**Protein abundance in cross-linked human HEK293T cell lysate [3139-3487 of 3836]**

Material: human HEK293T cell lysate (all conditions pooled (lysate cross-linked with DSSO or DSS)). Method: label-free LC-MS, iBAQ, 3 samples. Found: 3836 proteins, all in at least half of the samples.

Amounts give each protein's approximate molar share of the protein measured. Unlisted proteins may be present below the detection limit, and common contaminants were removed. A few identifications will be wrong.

GPI-anchor transamidase component PIGS (PIGS): 2.6 ppm; E3 ubiquitin-protein ligase TRIM9 (TRIM9): 2.6 ppm; Palladin (PALLD): 2.6 ppm; Ubiquitin carboxyl-terminal hydrolase MINDY-3 (MINDY3): 2.6 ppm; Bifunctional polynucleotide phosphatase/kinase (PNKP): 2.6 ppm; E3 ubiquitin-protein ligase Praja-2 (PJA2): 2.6 ppm; Abscission/NoCut checkpoint regulator (ZFYVE19): 2.6 ppm; m7GpppN-mRNA hydrolase (DCP2): 2.6 ppm; Alpha-ketoglutarate-dependent dioxygenase alkB homolog 4 (ALKBH4): 2.6 ppm; DDB1- and CUL4-associated factor 12 (DCAF12): 2.6 ppm; Inactive tyrosine-protein kinase 7 (PTK7): 2.5 ppm; Serine/threonine-protein kinase D2 (PRKD2): 2.5 ppm; Transcriptional repressor NF-X1 (NFX1): 2.5 ppm; Protein transport protein Sec24A (SEC24A): 2.5 ppm; Nucleoporin p58/p45 (NUP58): 2.5 ppm; Nuclear pore complex protein Nup160 (NUP160): 2.5 ppm; Gamma-tubulin complex component 4 (TUBGCP4): 2.5 ppm; Mothers against decapentaplegic homolog 3 (SMAD3): 2.5 ppm; DNA-binding protein REPIN1 (REPIN1): 2.5 ppm; DNA (cytosine-5)-methyltransferase 1 (DNMT1): 2.5 ppm; Unconventional myosin-Ib (MYO1B): 2.5 ppm; NCK-interacting protein with SH3 domain (NCKIPSD): 2.5 ppm; WD repeat-containing protein 74 (WDR74): 2.5 ppm; Chromosome transmission fidelity protein 18 homolog (CHTF18): 2.5 ppm; Cell division cycle protein 20 homolog (CDC20): 2.4 ppm; Centrosomal protein of 78 kDa (CEP78): 2.4 ppm; Probable ATP-dependent RNA helicase DDX27 (DDX27): 2.4 ppm; Intraflagellar transport protein 52 homolog (IFT52): 2.4 ppm; Formin-binding protein 1 (FNBP1): 2.4 ppm; Activating molecule in BECN1-regulated autophagy protein 1 (AMBRA1): 2.4 ppm.
Lysine-specific demethylase 4A (KDM4A): 2.4 ppm; Histone deacetylase 3 (HDAC3): 2.4 ppm; Zinc finger FYVE domain-containing protein 16 (ZFYVE16): 2.4 ppm; 1-phosphatidylinositol 4,5-bisphosphate phosphodiesterase gamma-2 (PLCG2): 2.4 ppm; Zinc finger and BTB domain-containing protein 10 (ZBTB10): 2.4 ppm; Tight junction protein 2 (TJP2): 2.3 ppm; Fidgetin-like protein 1 (FIGNL1): 2.3 ppm; CREB-regulated transcription coactivator 2 (CRTC2): 2.3 ppm; Kinesin-like protein KIF1C (KIF1C): 2.3 ppm; Fibrosin-1-like protein (FBRSL1): 2.3 ppm; Prohibitin-2 (PHB2): 2.3 ppm; Lipid droplet-regulating VLDL assembly factor AUP1 (AUP1): 2.3 ppm; Zinc finger protein 629 (ZNF629): 2.3 ppm; Baculoviral IAP repeat-containing protein 2 (BIRC2): 2.3 ppm; Breast cancer anti-estrogen resistance protein 1 (BCAR1): 2.3 ppm; Charged multivesicular body protein 7 (CHMP7): 2.3 ppm; Zinc fingers and homeoboxes protein 1, isoform 2 (ZHX1-C8orf76/C8orf76): 2.3 ppm; Trans-Golgi network integral membrane protein 2 (TGOLN2): 2.3 ppm; WASH complex subunit 4 (WASHC4): 2.3 ppm; Mitogen-activated protein kinase kinase kinase 2 (MAP3K2): 2.3 ppm; CCAAT/enhancer-binding protein zeta (CEBPZ): 2.3 ppm; GTP-binding protein 2 (GTPBP2): 2.3 ppm; Constitutive coactivator of peroxisome proliferator-activated receptor gamma (FAM120B): 2.3 ppm; N-alpha-acetyltransferase 38, NatC auxiliary subunit (NAA38): 2.3 ppm; Vasculin (GPBP1): 2.3 ppm; Ribonuclease P protein subunit p25 (RPP25): 2.3 ppm; Ceroid-lipofuscinosis neuronal protein 6 (CLN6): 2.3 ppm; Origin recognition complex subunit 5 (ORC5): 2.3 ppm; Signal transducer and activator of transcription 2 (STAT2): 2.2 ppm; Procollagen-lysine,2-oxoglutarate 5-dioxygenase 1 (PLOD1): 2.2 ppm.
Adenosylhomocysteinase 3 (AHCYL2): 2.2 ppm; RNA-binding protein 4B (RBM4B): 2.2 ppm; Microtubule-actin cross-linking factor 1, isoforms 1/2/3/4/5 (MACF1): 2.2 ppm; Eukaryotic translation initiation factor 4E transporter (EIF4ENIF1): 2.2 ppm; Partitioning defective 3 homolog (PARD3): 2.2 ppm; Girdin (CCDC88A): 2.2 ppm; CDKN2A-interacting protein (CDKN2AIP): 2.2 ppm; Nuclear pore complex protein Nup98-Nup96 (NUP98): 2.2 ppm; Pleckstrin homology domain-containing family A member 5 (PLEKHA5): 2.2 ppm; TRAF3-interacting protein 1 (TRAF3IP1): 2.2 ppm; E3 ubiquitin-protein ligase MIB1 (MIB1): 2.2 ppm; Cytochrome b-c1 complex subunit 1, mitochondrial (UQCRC1): 2.2 ppm; Mannosyl-oligosaccharide glucosidase (MOGS): 2.2 ppm; Ensconsin (MAP7): 2.2 ppm; NAD-dependent malic enzyme, mitochondrial (ME2): 2.2 ppm; DNA topoisomerase 2-alpha (TOP2A): 2.2 ppm; Ketohexokinase (KHK): 2.1 ppm; Sperm-associated antigen 5 (SPAG5): 2.1 ppm; Flotillin-2 (FLOT2): 2.1 ppm; Poly(ADP-ribose) glycohydrolase (PARG): 2.1 ppm; A-kinase anchor protein 9 (AKAP9): 2.1 ppm; AN1-type zinc finger protein 2B (ZFAND2B): 2.1 ppm; Endothelin-converting enzyme 1 (ECE1): 2.1 ppm; Tripartite motif-containing protein 2 (TRIM2): 2.1 ppm; DnaJ homolog subfamily C member 10 (DNAJC10): 2.1 ppm; DNA repair protein RAD51 homolog 3 (RAD51C): 2.1 ppm; 2-oxoglutarate and iron-dependent oxygenase JMJD4 (JMJD4): 2.1 ppm; Zinc finger protein 771 (ZNF771): 2.1 ppm; Protein Shroom1 (SHROOM1): 2.1 ppm; DIS3-like exonuclease 1 (DIS3L): 2.1 ppm.
Disintegrin and metalloproteinase domain-containing protein 17 (ADAM17): 2.1 ppm; Gamma-glutamylaminecyclotransferase (GGACT): 2.1 ppm; Uracil-DNA glycosylase (UNG): 2.1 ppm; Multifunctional procollagen lysine hydroxylase and glycosyltransferase LH3 (PLOD3): 2.1 ppm; Transcription regulator protein BACH1 (BACH1): 2.1 ppm; tRNA (guanosine(18)-2'-O)-methyltransferase TARBP1 (TARBP1): 2.1 ppm; Axin interactor, dorsalization-associated protein (AIDA): 2.1 ppm; Kinesin-like protein KIF1A (KIF1A): 2 ppm; Anaphase-promoting complex subunit 1 (ANAPC1): 2 ppm; HEAT repeat-containing protein 5B (HEATR5B): 2 ppm; Isoleucine--tRNA ligase, mitochondrial (IARS2): 2 ppm; Cytosolic carboxypeptidase 1 (AGTPBP1): 2 ppm; Protein phosphatase 1 regulatory subunit 21 (PPP1R21): 2 ppm; WD repeat-containing protein 43 (WDR43): 2 ppm; Protein phosphatase 1 regulatory subunit 35 (PPP1R35): 2 ppm; Putative phospholipase B-like 2 (PLBD2): 2 ppm; Disks large-associated protein 4 (DLGAP4): 2 ppm; Acetyl-coenzyme A synthetase, cytoplasmic (ACSS2): 2 ppm; G2/mitotic-specific cyclin-B2 (CCNB2): 2 ppm; Rootletin (CROCC): 2 ppm; 1-phosphatidylinositol 4,5-bisphosphate phosphodiesterase beta-3 (PLCB3): 2 ppm; GMP reductase 1 (GMPR): 2 ppm; Coiled-coil domain-containing protein 117 (CCDC117): 2 ppm; SAFB-like transcription modulator (SLTM): 2 ppm; Terminal uridylyltransferase 7 (TUT7): 1.9 ppm; Periodic tryptophan protein 2 homolog (PWP2): 1.9 ppm; Golgi reassembly-stacking protein 1 (GORASP1): 1.9 ppm; Nuclear pore complex protein Nup214 (NUP214): 1.9 ppm; Sal-like protein 2 (SALL2/SALL3/SALL1): 1.9 ppm; IQ calmodulin-binding motif-containing protein 1 (IQCB1): 1.9 ppm.
Autophagy-related protein 13 (ATG13): 1.9 ppm; Proliferation marker protein Ki-67 (MKI67): 1.9 ppm; T-complex protein 11-like protein 1 (TCP11L1): 1.9 ppm; Liprin-beta-1 (PPFIBP1): 1.9 ppm; DnaJ homolog subfamily C member 3 (DNAJC3): 1.9 ppm; 2-hydroxyacyl-CoA lyase 2 (ILVBL): 1.9 ppm; Phosphatidylinositol 5-phosphate 4-kinase type-2 alpha (PIP4K2A): 1.9 ppm; Mitochondrial protein C2orf69 (C2orf69): 1.9 ppm; Zinc finger protein 503 (ZNF503): 1.9 ppm; TBC1 domain family member 5 (TBC1D5): 1.9 ppm; N-alpha-acetyltransferase 35, NatC auxiliary subunit (NAA35): 1.9 ppm; Kinesin-like protein KIF7 (KIF7): 1.9 ppm; Delta(3,5)-Delta(2,4)-dienoyl-CoA isomerase, mitochondrial (ECH1): 1.9 ppm; Probable tRNA (uracil-O(2)-)-methyltransferase (TRMT44): 1.9 ppm; Rho family-interacting cell polarization regulator 1 (RIPOR1): 1.9 ppm; Pre-mRNA cleavage complex 2 protein Pcf11 (PCF11): 1.9 ppm; GRIP and coiled-coil domain-containing protein 1 (GCC1): 1.9 ppm; GATOR2 complex protein WDR59 (WDR59): 1.8 ppm; Scaffold attachment factor B2 (SAFB2): 1.8 ppm; Induced myeloid leukemia cell differentiation protein Mcl-1 (MCL1): 1.8 ppm; Atlastin-3 (ATL3): 1.8 ppm; Glycerophosphocholine phosphodiesterase GPCPD1 (GPCPD1): 1.8 ppm; Copine-8 (CPNE8/CPNE5): 1.8 ppm; Ras GTPase-activating-like protein IQGAP3 (IQGAP3): 1.8 ppm; Trafficking protein particle complex subunit 8 (TRAPPC8): 1.8 ppm; Leucine-rich repeat-containing protein 42 (LRRC42): 1.8 ppm; Exocyst complex component 7 (EXOC7): 1.8 ppm; Serine/threonine-protein kinase MRCK beta (CDC42BPB): 1.8 ppm; RNA-binding protein 6 (RBM6): 1.8 ppm; ELKS/Rab6-interacting/CAST family member 1 (ERC1): 1.7 ppm.
F-box/LRR-repeat protein 18 (FBXL18): 1.7 ppm; E3 ubiquitin-protein ligase MYCBP2 (MYCBP2): 1.7 ppm; Soluble lamin-associated protein of 75 kDa (FAM169A): 1.7 ppm; Leucine-rich repeat and calponin homology domain-containing protein 2 (LRCH2): 1.7 ppm; Prostaglandin F2 receptor negative regulator (PTGFRN): 1.7 ppm; Metalloreductase STEAP3 (STEAP3): 1.7 ppm; E3 ubiquitin-protein ligase ZFP91 (ZFP91): 1.7 ppm; Zinc finger and BTB domain-containing protein 21 (ZBTB21): 1.7 ppm; Roquin-1 (RC3H1): 1.7 ppm; DNA ligase 3 (LIG3): 1.7 ppm; Protein virilizer homolog (VIRMA): 1.7 ppm; Inhibitor of nuclear factor kappa-B kinase subunit beta (IKBKB): 1.7 ppm; Centriolar coiled-coil protein of 110 kDa (CCP110): 1.7 ppm; Integrator complex subunit 2 (INTS2): 1.7 ppm; Wings apart-like protein homolog (WAPL): 1.7 ppm; Stromal interaction molecule 1 (STIM1): 1.7 ppm; Hyaluronan mediated motility receptor (HMMR): 1.7 ppm; DDB1- and CUL4-associated factor 13 (DCAF13): 1.7 ppm; Kelch domain-containing protein 10 (KLHDC10): 1.7 ppm; Nuclear exosome regulator NRDE2 (NRDE2): 1.7 ppm; Malectin (MLEC): 1.7 ppm; Citron Rho-interacting kinase (CIT): 1.7 ppm; Rho GTPase-activating protein 35 (ARHGAP35): 1.7 ppm; Differentially expressed in FDCP 6 homolog (DEF6): 1.6 ppm; Uncharacterized protein C1orf198 (C1orf198): 1.6 ppm; Intracellular hyaluronan-binding protein 4 (HABP4): 1.6 ppm; Terminal uridylyltransferase 4 (TUT4): 1.6 ppm; Uncharacterized protein KIAA1614 (KIAA1614): 1.6 ppm; Integrin beta-1 (ITGB1): 1.6 ppm; Guanine nucleotide-exchange factor SEC12 (PREB): 1.6 ppm.
TNFAIP3-interacting protein 1 (TNIP1): 1.6 ppm; Nucleolus and neural progenitor protein (NEPRO): 1.6 ppm; Leucine-rich repeat-containing protein 14 (LRRC14): 1.6 ppm; 52 kDa repressor of the inhibitor of the protein kinase (THAP12): 1.6 ppm; Growth factor receptor-bound protein 10 (GRB10): 1.6 ppm; Phosphatidylinositol 3-kinase catalytic subunit type 3 (PIK3C3): 1.6 ppm; Serine/arginine-rich splicing factor 8 (SRSF8): 1.6 ppm; U3 small nucleolar RNA-associated protein 6 homolog (UTP6): 1.6 ppm; tRNA dimethylallyltransferase (TRIT1): 1.6 ppm; Huntingtin-interacting protein 1-related protein (HIP1R): 1.6 ppm; Collagen alpha-1(VI) chain (COL6A1): 1.6 ppm; F-box only protein 33 (FBXO33): 1.6 ppm; Elongin-A (ELOA): 1.6 ppm; DNA repair protein XRCC3 (XRCC3): 1.6 ppm; Mitochondrial disaggregase (CLPB): 1.5 ppm; Ethanolamine kinase 1 (ETNK1): 1.5 ppm; SH3 and PX domain-containing protein 2B (SH3PXD2B): 1.5 ppm; Nuclear valosin-containing protein-like (NVL): 1.5 ppm; Intraflagellar transport protein 172 homolog (IFT172): 1.5 ppm; Rho guanine nucleotide exchange factor 7 (ARHGEF7): 1.5 ppm; mRNA-capping enzyme (RNGTT): 1.5 ppm; OTU domain-containing protein 3 (OTUD3): 1.5 ppm; Telomerase-binding protein EST1A (SMG6): 1.5 ppm; PAS domain-containing serine/threonine-protein kinase (PASK): 1.5 ppm; E3 ubiquitin-protein ligase HERC2 (HERC2): 1.5 ppm; Ankyrin repeat and LEM domain-containing protein 2 (ANKLE2): 1.5 ppm; Zinc finger CCHC domain-containing protein 17 (ZCCHC17): 1.5 ppm; Neurofibromin (NF1): 1.5 ppm; Structural maintenance of chromosomes protein 6 (SMC6): 1.5 ppm; BLOC-2 complex member HPS6 (HPS6): 1.5 ppm.
Tubulin polyglutamylase complex subunit 1 (TPGS1): 1.5 ppm; Separin (ESPL1): 1.5 ppm; Receptor-type tyrosine-protein phosphatase F (PTPRF): 1.5 ppm; E3 ubiquitin-protein ligase RLIM (RLIM): 1.5 ppm; Threonine--tRNA ligase, mitochondrial (TARS2): 1.5 ppm; E3 ubiquitin-protein ligase RNF123 (RNF123): 1.5 ppm; Ubiquitin carboxyl-terminal hydrolase 25 (USP25): 1.5 ppm; TRAF2 and NCK-interacting protein kinase (TNIK): 1.5 ppm; Up-regulator of cell proliferation (URGCP): 1.5 ppm; Kinesin heavy chain isoform 5A (KIF5A): 1.5 ppm; U3 small nucleolar RNA-associated protein 25 homolog (UTP25): 1.5 ppm; Unconventional myosin-Va (MYO5A): 1.5 ppm; Myomegalin (PDE4DIP): 1.4 ppm; Zinc finger protein 574 (ZNF574): 1.4 ppm; RB1-inducible coiled-coil protein 1 (RB1CC1): 1.4 ppm; Pseudouridylate synthase PUS7L (PUS7L): 1.4 ppm; snRNA-activating protein complex subunit 3 (SNAPC3): 1.4 ppm; Anaphase-promoting complex subunit 4 (ANAPC4): 1.4 ppm; Endonuclease V (ENDOV): 1.4 ppm; Zinc finger CCCH-type with G patch domain-containing protein (ZGPAT): 1.4 ppm; RNA polymerase II elongation factor ELL (ELL): 1.4 ppm; Spermatogenesis-associated serine-rich protein 2 (SPATS2): 1.4 ppm; tRNA wybutosine-synthesizing protein 4 (LCMT2): 1.4 ppm; ER membrane protein complex subunit 2 (EMC2): 1.4 ppm; Zinc finger ZZ-type and EF-hand domain-containing protein 1 (ZZEF1): 1.4 ppm; F-box only protein 4 (FBXO4): 1.4 ppm; Cytoplasmic dynein 2 intermediate chain 2 (DYNC2I2): 1.4 ppm; Microtubule-associated protein 1A (MAP1A): 1.4 ppm; Myeloid leukemia factor 1 (MLF1): 1.4 ppm; E3 ubiquitin-protein ligase Itchy homolog (ITCH): 1.4 ppm.
Neurogenic locus notch homolog protein 2 (NOTCH2): 1.4 ppm; Kinesin heavy chain isoform 5C (KIF5C/KIF5A): 1.4 ppm; Ribosome biogenesis protein NSA2 homolog (NSA2): 1.3 ppm; Transcription initiation factor TFIID subunit 2 (TAF2): 1.3 ppm; Glutamate-rich protein 1 (ERICH1): 1.3 ppm; AP2-associated protein kinase 1 (AAK1): 1.3 ppm; Phosphatidylinositol-3,5-bisphosphate 3-phosphatase MTMR6 (MTMR6): 1.3 ppm; Ran-binding protein 6 (RANBP6): 1.3 ppm; BCAS3 microtubule associated cell migration factor (BCAS3): 1.3 ppm; Mediator of RNA polymerase II transcription subunit 23 (MED23): 1.3 ppm; Diacylglycerol kinase zeta (DGKZ): 1.3 ppm; Histone deacetylase 7 (HDAC7): 1.3 ppm; Progesterone-induced-blocking factor 1 (PIBF1): 1.3 ppm; Guanine nucleotide exchange factor C9orf72 (C9orf72): 1.3 ppm; Helicase ARIP4 (RAD54L2): 1.3 ppm; Ubiquitin carboxyl-terminal hydrolase 16 (USP16): 1.3 ppm; DNA/RNA-binding protein KIN17 (KIN): 1.3 ppm; E3 ubiquitin-protein ligase NEDD4 (NEDD4): 1.3 ppm; Trafficking protein particle complex subunit 4 (TRAPPC4): 1.3 ppm; Cytoplasmic FMR1-interacting protein 2 (CYFIP2): 1.3 ppm; Sodium/potassium-transporting ATPase subunit alpha-3 (ATP1A3): 1.3 ppm; ATP-dependent DNA helicase DDX11 (DDX11/DDX12P): 1.3 ppm; Zinc finger protein 768 (ZNF768): 1.3 ppm; Cdc42 effector protein 4 (CDC42EP4): 1.3 ppm; Spastin (SPAST): 1.3 ppm; Rapamycin-insensitive companion of mTOR (RICTOR): 1.3 ppm; Type II inositol 1,4,5-trisphosphate 5-phosphatase (INPP5B): 1.3 ppm; Transport and Golgi organization protein 1 homolog (MIA3): 1.3 ppm; Zinc finger protein 8 (ZNF8): 1.3 ppm; AP-1 complex subunit gamma-like 2 (AP1G2): 1.3 ppm.
U3 small nucleolar RNA-interacting protein 2 (RRP9): 1.3 ppm; CCR4-NOT transcription complex subunit 4 (CNOT4): 1.3 ppm; Transcription factor IIIA (GTF3A): 1.3 ppm; TAF6-like RNA polymerase II p300/CBP-associated factor-associated factor 65 kDa subunit 6L (TAF6L): 1.3 ppm; Tyrosine-protein kinase Lyn (LYN): 1.3 ppm; Kinesin-like protein KIFC1 (KIFC1): 1.3 ppm; Histone acetyltransferase p300 (EP300): 1.3 ppm; Immunoglobulin superfamily member 8 (IGSF8): 1.3 ppm; Origin recognition complex subunit 4 (ORC4): 1.3 ppm; Succinate dehydrogenase [ubiquinone] flavoprotein subunit, mitochondrial (SDHA): 1.3 ppm; Microtubule-associated protein tau (MAPT): 1.2 ppm; Zinc finger protein AEBP2 (AEBP2): 1.2 ppm; SH3 and PX domain-containing protein 2A (SH3PXD2A): 1.2 ppm; Zinc finger C3H1 domain-containing protein (ZFC3H1): 1.2 ppm; Proteasome maturation protein (POMP): 1.2 ppm; Serine palmitoyltransferase 2 (SPTLC2): 1.2 ppm; DNA helicase MCM8 (MCM8): 1.2 ppm; E3 ubiquitin-protein ligase RFWD3 (RFWD3): 1.2 ppm; Ubiquitin carboxyl-terminal hydrolase 4 (USP4): 1.2 ppm; Phosphatidylinositol 4-phosphate 3-kinase C2 domain-containing subunit alpha (PIK3C2A): 1.2 ppm; Chromosome-associated kinesin KIF4A (KIF4A): 1.2 ppm; PAN2-PAN3 deadenylation complex catalytic subunit PAN2 (PAN2): 1.2 ppm; SWI/SNF-related matrix-associated actin-dependent regulator of chromatin subfamily A member 5 (SMARCA5): 1.2 ppm; Ribosome production factor 1 (RPF1): 1.2 ppm; Phosphatidylinositol 4-kinase alpha (PI4KA): 1.2 ppm; StAR-related lipid transfer protein 4 (STARD4): 1.2 ppm; Receptor-type tyrosine-protein phosphatase S (PTPRS): 1.2 ppm; GPN-loop GTPase 2 (GPN2): 1.2 ppm; Pericentrin (PCNT): 1.2 ppm; Glutathione S-transferase Mu 4 (GSTM4/GSTM1): 1.2 ppm.
E3 ubiquitin-protein ligase LRSAM1 (LRSAM1): 1.2 ppm; Asparagine synthetase domain-containing protein 1 (ASNSD1): 1.2 ppm; Structural maintenance of chromosomes protein 5 (SMC5): 1.2 ppm; Serine/threonine-protein kinase greatwall (MASTL): 1.1 ppm; Trinucleotide repeat-containing gene 6B protein (TNRC6B): 1.1 ppm; Exocyst complex component 6 (EXOC6): 1.1 ppm; Mitochondrial-processing peptidase subunit beta (PMPCB): 1.1 ppm; Zinc finger protein 318 (ZNF318): 1.1 ppm; Snurportin-1 (SNUPN): 1.1 ppm; Sortilin (SORT1): 1.1 ppm; Tetratricopeptide repeat protein 39C (TTC39C): 1.1 ppm; SAGA-associated factor 29 (SGF29): 1.1 ppm; PDZ and LIM domain protein 4 (PDLIM4): 1.1 ppm; Serine/threonine-protein kinase SMG1 (SMG1): 1.1 ppm; VPS35 endosomal protein-sorting factor-like (VPS35L): 1.1 ppm; Secretion-regulating guanine nucleotide exchange factor (SERGEF): 1.1 ppm; Coiled-coil domain-containing protein R3HCC1L (R3HCC1L): 1.1 ppm; Myotubularin-related protein 9 (MTMR9): 1.1 ppm; Zinc finger protein 24 (ZNF24): 1.1 ppm; Zinc finger protein 358 (ZNF358): 1.1 ppm; Prenylcysteine oxidase 1 (PCYOX1): 1.1 ppm; Tudor domain-containing protein 3 (TDRD3): 1.1 ppm; Dolichyl-diphosphooligosaccharide--protein glycosyltransferase subunit STT3B (STT3B): 1 ppm; Sodium/potassium-transporting ATPase subunit alpha-2 (ATP1A2): 1 ppm; Neurabin-2 (PPP1R9B): 1 ppm; Probable helicase with zinc finger domain (HELZ): 1 ppm; Rho GTPase-activating protein 19 (ARHGAP19): 1 ppm; Aspartate aminotransferase, mitochondrial (GOT2): 1 ppm; mRNA export factor GLE1 (GLE1): 1 ppm; Transcriptional adapter 1 (TADA1): 1 ppm.
Translocation protein SEC62 (SEC62): 1 ppm; SHC SH2 domain-binding protein 1 (SHCBP1): 1 ppm; Vacuolar protein sorting-associated protein 11 homolog (VPS11): 1 ppm; RNA-binding protein MEX3A (MEX3A): 1 ppm; Neuroguidin (NGDN): 1 ppm; Tonsoku-like protein (TONSL): 1 ppm; Pre-mRNA-splicing factor SYF2 (SYF2): 1 ppm; Mitogen-activated protein kinase kinase kinase 4 (MAP3K4): 1 ppm; Neurogenic locus notch homolog protein 3 (NOTCH3): 0.99 ppm; Meiosis regulator and mRNA stability factor 1 (MARF1): 0.98 ppm; Protein Hook homolog 2 (HOOK2): 0.98 ppm; G-protein coupled receptor-associated sorting protein 2 (GPRASP2/GPRASP1): 0.98 ppm; Protein zer-1 homolog (ZER1): 0.98 ppm; Brefeldin A-inhibited guanine nucleotide-exchange protein 2 (ARFGEF2): 0.98 ppm; C-type mannose receptor 2 (MRC2): 0.97 ppm; Formin-binding protein 1-like (FNBP1L): 0.97 ppm; Unconventional myosin-Ic (MYO1C): 0.97 ppm; Ras-associated and pleckstrin homology domains-containing protein 1 (RAPH1): 0.97 ppm; Golgi membrane protein 1 (GOLM1): 0.96 ppm.